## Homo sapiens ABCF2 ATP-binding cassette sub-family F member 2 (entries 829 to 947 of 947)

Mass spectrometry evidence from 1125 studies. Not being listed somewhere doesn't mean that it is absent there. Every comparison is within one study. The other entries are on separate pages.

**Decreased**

* day 7 of differentiation vs day 0 iPSCs [human Ff-I01 iPSCs differentiated into hepatocyte-like cells in 2D culture]: 1.6-fold (n=3)
* day 9 of differentiation vs day 0 iPSCs [human Ff-I01 iPSCs differentiated into hepatocyte-like cells in 2D culture]: 1.4-fold (n=3)
* day 11 of differentiation vs day 0 iPSCs [human Ff-I01 iPSCs differentiated into hepatocyte-like cells in 2D culture]: 1.6-fold (n=3)
* day 13 of differentiation vs day 0 iPSCs [human Ff-I01 iPSCs differentiated into hepatocyte-like cells in 2D culture]: 2.5-fold (n=3); this study has 2 more such comparisons
* apical-out suspension culture vs Matrigel culture, both in differentiation medium for 6 days [human jejunal enteroids derived from adult stem cells]: 4-fold (n=4)
* pitavastatin (24 h) vs DMSO, in BRAF-inhibitor resistant cells [human K029A melanoma cells]: 1.3-fold (n=3)
* PMA vs untreated, in SNORD127-inactivated cells [human K562 cells with SNORD127 gene inactivated]: 2-fold (n=3)
* PMA vs untreated, in SNORD98-inactivated cells [human K562 cells with SNORD98 gene inactivated]: 1.8-fold (n=4)
* PMA vs untreated, in SNORD91A-inactivated cells [human K562 cells with SNORD91A gene inactivated]: 1.9-fold (n=4)
* ATP6V1E1 knockdown vs non-targeting control [lysosomes isolated by Lyso-IP from human K562 CRISPRi cells (total lysosomal extract)]: 1.5-fold (n=3)
* imatinib vs untreated in K562 [human K562 chronic myeloid leukemia cells and their imatinib-resistant derivative ImR]: 1.6-fold (n=4)
* 10-fold excess cysteine vs complete medium (24 h) [human K562 cells]: 1.5-fold (n=4)
* differentiation day 1 (24 h) vs proliferating myoblasts (day -1) [immortalized human KM155C25 skeletal muscle satellite cells]: 1.4-fold (n=3)
* day 15 of differentiation vs day 0, wild type [human LUHMES cells differentiated towards neurons in culture]: 3.7-fold (n=3)
* classical Hodgkin lymphoma cells vs germinal centre B cells [laser-microdissected cells from FFPE lymph node tissue of a patient with composite lymphoma]: 2.3-fold (n=4, technical repeats)
* doxycycline-induced expanded PABPN1 (Ala16) vs vehicle [cytosolic fraction of human MB135 myoblasts with inducible PABPN1 Ala16]: 1.5-fold (n=3)
* long-term estrogen-deprived (LTED) vs parental, both serum-starved and unstimulated [human MCF7 breast cancer cells]: 1.5-fold (n=3)
* long-term estrogen-deprived (LTED) cells in their own estrogen-free medium vs parental cells in normal medium [human MCF7 breast cancer cells]: 1.9-fold (n=3)
* long-term estrogen deprivation vs parental regular medium [human MCF7 breast cancer cells]: 1.8-fold (n=3)
* palbociclib (7 days) vs DMSO, in serum-containing medium [human MDA-MB-231 breast cancer cells]: 2-fold (n=2)
* palbociclib (7 days) vs DMSO, serum-free medium for the last 24 h [human MDA-MB-231 breast cancer cells]: 1.5-fold (n=3)
* Melbourne Medium vs conventional DMEM, both in 2D culture [human MDA-MB-231 breast cancer cells]: 1.6-fold (n=4)
* doxycycline-induced EWSR1-FLI1 knockdown vs untreated [human MHH-ES-1 Ewing sarcoma cells with doxycycline-inducible EWSR1-FLI1 shRNA]: 1.7-fold (n=3)
* 100 nM crenolanib vs DMSO control [human MOLM-14 acute myeloid leukemia cells]: 1.4-fold (n=3)
* crenolanib plus HPI-1 combination vs DMSO control [human MOLM-14 acute myeloid leukemia cells]: 1.3-fold (n=3)
* 100 nM crenolanib vs DMSO control [extracellular vesicles secreted by human MOLM-14 acute myeloid leukemia cells]: 2.2-fold (n=3)
* 10 nM crenolanib plus 50 nM HPI-1 vs DMSO control [extracellular vesicles secreted by human MOLM-14 acute myeloid leukemia cells]: 2.1-fold (n=3)
* Zika virus Pf13 (48 h) vs mock-infected [human primary myoblasts from quadriceps muscle]: quantified only in Mock 48 h (n=3)
* ALKAL2 with lorlatinib vs ALKAL2 alone, 24 h [human NB1 neuroblastoma cells]: 1.3-fold (n=2)
* RMC-7977 (168 h) vs DMSO [human PANC-1 pancreatic cancer cells]: 1.7-fold (n=3)
* 5 uM brequinar (7 days) vs DMSO [human PaTu-8902 pancreatic cancer cells]: 1.4-fold (n=3)
* doxycycline-induced EWSR1-FLI1 knockdown vs untreated [human RD-ES Ewing sarcoma cells with doxycycline-inducible EWSR1-FLI1 shRNA]: 1.6-fold (n=3)
* day 3 vs day 0 of neuronal induction, 2D culture [human ReNcell neural stem cells differentiated into neurons]: 1.6-fold (n=2)
* day 8 vs day 0 of neuronal induction, 2D culture [human ReNcell neural stem cells differentiated into neurons]: 1.9-fold (n=2)
* day 18 vs day 0 of neuronal induction, 2D culture [human ReNcell neural stem cells differentiated into neurons]: 1.8-fold (n=2)
* day 3 vs day 0 of neuronal induction, 3D culture [human ReNcell neural stem cells differentiated into neurons]: 1.4-fold (n=2)
* day 8 vs day 0 of neuronal induction, 3D culture [human ReNcell neural stem cells differentiated into neurons]: 1.3-fold (n=2)
* miR-195-5p mimic vs negative control mimic [human RKO colorectal cancer cells]: 1.5-fold (n=3)
* miR-497-5p mimic vs negative control mimic [human RKO colorectal cancer cells]: 1.7-fold (n=3)
* differentiated vs undifferentiated, wild type [human SH-SY5Y neuroblastoma cells]: 1.7-fold (n=3)
* retinoic acid then retinoic acid plus TPA in 10% FBS for 6 days vs undifferentiated [human SH-SY5Y neuroblastoma cells]: 1.5-fold (n=3)
* retinoic acid then retinoic acid plus TPA in 3% FBS for 6 days vs undifferentiated [human SH-SY5Y neuroblastoma cells]: 1.8-fold (n=3)
* differentiation for 10 days vs undifferentiated, wild type [human SH-SY5Y neuroblastoma cells]: 1.6-fold (n=3)
* hypoxia vs normoxia, both at pH 7.4 [human SW1222 colorectal cancer cells]: 1.6-fold (n=3)
* oxaliplatin vs untreated, both with scramble siRNA [human SW620 colorectal cancer cells]: 3.3-fold (n=3)
* oxaliplatin vs untreated, both with OGT knockdown [human SW620 colorectal cancer cells]: 2.3-fold (n=3)
* PMA-differentiated M0 macrophages vs undifferentiated THP-1 monocytes [PMA-differentiated human THP-1 macrophages vs human THP-1 cells]: 1.9-fold (n=3)
* 2% DMSO vs N2B27 medium without DMSO [human naive pluripotent stem cells differentiated in 2D culture toward trophectoderm]: 1.6-fold
* H2O2 (60 min) vs untreated [chromatin fraction of human U2OS cells]: 1.6-fold (n=4)
* prostratin vs untreated [human U937 promonocytic cells]: 1.4-fold (n=3)

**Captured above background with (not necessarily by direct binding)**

* p62 pull-down vs IgG control, untreated cells [anti-p62 immunoprecipitates from human A549 cells vs IgG control immunoprecipitates from human A549 cells]: 4.4-fold (n=4)
* FLAG-PLIN5 pull-down vs FLAG-β-Gal pull-down [anti-FLAG pull-downs from human AC16 cardiomyocytes]: 2.8-fold (n=3)
* BioID2-CRBN pull-down vs control [streptavidin pull-downs of biotinylated proteins from cultured human epithelial cells expressing BioID2 constructs]: 3.6-fold (n=5)
* LNA phosphorothioate SSO pull-down vs beads alone [streptavidin bead pull-downs from lysates of differentiated human KM571 muscle cells]: quantified only in LNA SSO (n=3)
* 2'MOE phosphorothioate SSO pull-down vs beads alone [streptavidin bead pull-downs from lysates of differentiated human KM571 muscle cells]: quantified only in 2'MOE SSO (n=3)
* tcDNA phosphorothioate SSO pull-down vs beads alone [streptavidin bead pull-downs from lysates of differentiated human KM571 muscle cells]: quantified only in tcDNA SSO (n=3)
* tcDNA TSB-C1 pull-down vs beads alone [streptavidin bead pull-downs from lysates of differentiated human KM571 muscle cells]: quantified only in tcDNA TSB-C1 (n=3)
* tcDNA TSB-T3 pull-down vs beads alone [streptavidin bead pull-downs from lysates of differentiated human KM571 muscle cells]: quantified only in tcDNA TSB-T3 (n=3)
* BirA*-GR pull-down vs BirA* alone, both vehicle-treated [BioID streptavidin pull-downs of BirA*-GR from human Flp-In T-REx 293 cells vs streptavidin pull-downs of BirA* control from human Flp-In T-REx 293 cells]: 120-fold (n=2)
* BirA-ADAR1 p150 vs BirA-GFP, both interferon alpha 2a treated [BioID proximity-labeling pull-downs from human Flp-In T-REx 293 cells]: quantified only in p150 IFN (n=3)
* RNase H digestion of 28S rRNA vs no RNase H [UV-crosslinked human HCT116 cells, RNA-crosslinked proteins released by targeted RNase H digestion]: 2.1-fold (n=5)
* DDX5 IP vs IgG IP, mock-infected [anti-DDX5 immunoprecipitates from human HCT116 cells]: quantified only in Mock DDX5 (n=2)
* DDX5 IP vs IgG IP, SINV-infected [anti-DDX5 immunoprecipitates from human HCT116 cells]: quantified only in SINV DDX5 (n=3)
* RPN1-biotin pull-down vs untagged wild-type control, not cross-linked [streptavidin pull-downs from human HCT116 cells]: 2.2-fold (n=2)
* GFP-METTL9 pull-down vs GFP alone [GFP-Trap pull-downs from human HEK-293 T-REx Flp-In cells]: 4.3-fold (n=3)
* wild-type FUBI-eS30-StHA pull-down vs HASt-GFP pull-down [StrepTactin pull-downs from human HEK293 Flp-In T-REx cells]: quantified only in FUBI-eS30 WT (n=3)
* G73,74A FUBI-eS30-StHA pull-down vs HASt-GFP pull-down [StrepTactin pull-downs from human HEK293 Flp-In T-REx cells]: quantified only in G73,74A mutant (n=3)
* G74V FUBI-eS30-StHA pull-down vs HASt-GFP pull-down [StrepTactin pull-downs from human HEK293 Flp-In T-REx cells]: quantified only in G74V mutant (n=3)
* TurboID-CFTR WT pull-down vs non-transfected cells [streptavidin pull-downs of biotinylated proteins from human HEK293 cells]: 2.5-fold (n=4)
* FAME immunoprecipitation vs negative control immunoprecipitation [immunoprecipitates from human HEK293 cells expressing mouse FAME]: 10-fold (n=6)
* TurboID-SCAPER pull-down vs untagged cells, both with combretastatin A4 [streptavidin pull-downs of biotinylated proteins from human Flp-In T-REx HEK293 cells]: 6.2-fold (n=2)
* GFP-Scribble pull-down vs GFP alone [anti-GFP pull-downs from human HEK293 cells transfected with GFP or GFP-Scribble]: 2.3-fold (n=3)
* HA-CCDC127 pull-down vs mock, both in FAM136A knockout cells [anti-HA immunoprecipitates from human HEK293 Flp-In T-REx FAM136A knockout cells grown on glucose]: 2-fold (n=4)
* PKA C alpha W197R pull-down vs negative control [anti-FLAG pull-downs from human HEK293 cells]: quantified only in PKA Ca W197R (n=2)
* FLAG-SCRIB pull-down vs control pull-down [anti-FLAG pull-downs from human HEK293T cells]: 26-fold (n=9)
* anti-FLAG pull-down of cytoplasmic (NES) 3xFLAG-RIPK2 vs IgG control pull-down [immunoprecipitates from RIPK2-knockout human HEK293T cells transfected with RIPK2 constructs]: quantified only in NES RIPK2-FLAG (n=4)
* APEX2-SEC24A vs APEX2 alone, in TECPR2 mutant cells [human 293T cells expressing APEX2 alone or APEX2-tagged ER exit site components]: 2.5-fold (n=4)
* E6AP-Ub conjugate pull-down vs ubiquitin bait pull-down [Strep-Tactin XT pull-downs from human HEK293T cell lysate]: quantified only in E6AP-Ub bait (n=3)
* Flag-p62 pull-down vs empty vector pull-down [anti-Flag pull-downs from human HEK293T cells]: 8.8-fold (n=3)
* RPL19-9xFLAG pull-down vs parental HEK293T pull-down [anti-FLAG pull-downs from human HEK293T cells]: 4.1-fold (n=4)
* RPL28-9xFLAG pull-down vs parental HEK293T pull-down [anti-FLAG pull-downs from human HEK293T cells]: 6.3-fold (n=4)
* RPS18-9xFLAG pull-down vs parental HEK293T pull-down [anti-FLAG pull-downs from human HEK293T cells]: 5.5-fold (n=4)
* NEK5-BioID pull-down vs empty-vector BioID [streptavidin pull-downs of biotinylated proteins from human MCF-10A breast epithelial cells stably expressing BioID fusions]: quantified only in NEK5-BioID (n=3)
* GFP-PRICKLE1 pull-down vs GFP alone [anti-GFP pull-downs from human MDA-MB-231 breast cancer cells stably expressing GFP or GFP-PRICKLE1]: quantified only in GFP-PRICKLE1 (n=2)
* NDP52 IP vs control IP, both irradiated [human Group 3 medulloblastoma cells]: 2.1-fold (n=3)
* Flag-VHL pull-down vs control pull-down [anti-FLAG pull-downs from human RCC4 cells]: 2.1-fold (n=3)
* miniTurbo-mCherry-p62 proximity labelling vs mCherry-p62 without miniTurbo [streptavidin pull-downs of biotinylated proteins from human RPE1 cells stably expressing mCherry-p62]: 2-fold (n=4)
* HA-FLAG-CCNF pull-down vs HA-FLAG-TBC1D7 pull-down [anti-HA pull-downs from human SH-SY5Y cells stably expressing HA-FLAG-tagged proteins]: 2.7-fold (n=3)
* OB-b3 probe (1 µM) vs null probe (20 µM) [biotin-azide Neutravidin pull-downs of photo-crosslinked probe-labelled proteins from human SJSA-1 cells]: quantified only in OB-b3 probe (n=4)
* OP-1 probe (10 µM) vs null probe (20 µM) [biotin-azide Neutravidin pull-downs of photo-crosslinked probe-labelled proteins from human SJSA-1 cells]: quantified only in OP-1 probe (n=4)
* StcE E447D pull-down vs unenriched lysate [StcE E447D mucin pull-downs from human SK-BR-3 breast cancer cell lysate vs human SK-BR-3 breast cancer cell lysate]: 41-fold (n=3)
* YFP-PML pull-down vs wild-type control pull-down, both untreated [anti-GFP nanobody pull-downs from nuclear extracts of human U2OS cells]: 2.3-fold (n=4)
* YFP-PML pull-down vs wild-type control pull-down, both treated with 1 uM arsenic for 2 h [anti-GFP nanobody pull-downs from nuclear extracts of human U2OS cells]: 3.3-fold (n=4)
* GFP-TPX2 pull-down vs GFP alone [anti-GFP pull-downs from human U2OS cells]: quantified only in GFP-TPX2 (n=3)

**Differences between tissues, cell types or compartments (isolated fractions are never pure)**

* nucleus vs cytosol, resting cells [Homo sapiens CD4+ T cells]: 1.9-fold lower (n=3)
* membrane/organelle fraction vs cytosol, resting cells [Homo sapiens CD4+ T cells]: 2.2-fold lower (n=3)
* nucleus vs cytoplasm in mock-infected cells [Homo sapiens cultured cells]: 2.2-fold higher (n=4)
* fibroblasts vs embryonic stem cells [Homo sapiens]: 2.2-fold higher (n=3)
* nuclear vs cytoplasmic fraction, mock-infected [Homo sapiens foreskin fibroblasts]: 2.7-fold lower (n=3)
* nuclear fraction vs cytoplasmic fraction [Homo sapiens HEK293F cells]: 3.6-fold lower (n=4)
* microsomes vs cell lysate [human HEK293T cells expressing cleavable epitope-tagged REEP5]: 1.7-fold lower (n=3)
* microsomes vs cell lysate [human HEK293T cells expressing cleavable epitope-tagged SEC61b]: 1.3-fold lower (n=3)
* hepatic stellate cells vs hepatocytes [Homo sapiens]: 8.2-fold higher (n=3)
* HepG2 cells vs PH5CH hepatocytes [Homo sapiens]: 2.8-fold lower (n=3)
* HT-29 cells vs iPSCs [Homo sapiens]: 2.2-fold higher (n=3)
* Huh-7 Lunet hepatoma cells vs HEK293 cells [Homo sapiens]: 3.3-fold lower (n=4)
* HUVECs vs iPSCs [Homo sapiens]: 1.8-fold higher (n=3)
* hiPS cells vs HEK293 cells, both carrying inducible KRAB-dCas9 [Homo sapiens]: 1.6-fold lower (n=3)
* liver sinusoidal endothelial cells vs hepatocytes [Homo sapiens]: 15-fold higher (n=3)
* PC3 vs 22RV1 cells, both vehicle controls in full medium [Homo sapiens]: 4-fold higher (n=2)
* RKO cells vs iPSCs [Homo sapiens]: 2.1-fold higher (n=3)
* small membrane-bound remnants vs cell lysate [human SW480 colorectal cancer cells]: 1.8-fold lower (n=3)
* small extracellular vesicles vs cell lysate [human SW620 colorectal cancer cells]: 3.3-fold lower (n=3)
* large extracellular vesicles vs cell lysate [human SW620 colorectal cancer cells]: 1.7-fold lower (n=3)

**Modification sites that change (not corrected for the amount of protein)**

* K461 acetylation (Q9UG63): HDAC3 knockout with catalytically inactive HDAC3 vs wild type [human HAP1 cells]: 1.8-fold lower (n=3)
* K508 acetylation (Q9UG63): KANSL2 knockout vs wild type [human JJN3 multiple myeloma cells]: 1.5-fold lower (n=4)
* K522 acetylation (Q9UG63): HDAC3 knockout with catalytically inactive HDAC3 vs wild type [human HAP1 cells]: 1.7-fold lower (n=3)
* S349 phosphorylation (Q9UG63): USP7 inhibitor (4 h) vs untreated [human retinal pigment epithelial cells]: 1.6-fold higher (n=2)
* S349 phosphorylation (Q9UG63): okadaic acid vs untreated [human retinal pigment epithelial cells]: 6.6-fold higher (n=3)